== COL1A1, Collagen type I alpha 1 chain in Cavia porcellus ==

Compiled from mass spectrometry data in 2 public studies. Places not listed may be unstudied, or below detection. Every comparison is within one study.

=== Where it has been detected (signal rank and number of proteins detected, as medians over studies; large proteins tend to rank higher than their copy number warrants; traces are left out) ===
sclera	#60 of 6100 (1 study)
cochlea	#140 of 1300 (1 study)
choroid	#760 of 6700 (1 study)